RBM27 RNA-binding protein 27, Chlorocebus sabaeus

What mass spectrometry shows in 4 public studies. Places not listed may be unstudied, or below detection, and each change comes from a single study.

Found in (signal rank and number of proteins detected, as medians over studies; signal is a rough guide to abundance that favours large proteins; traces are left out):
  COS-7 cells — #2600 of 7900 (1 study)
  Vero E6 cells — #1900 of 4000 (1 study)
  Vero E6 cells (Chlorocebus sabaeus with Severe acute respiratory syndrome coronavirus 2) — #2400 of 4400 (3 studies, 1500 to 4200)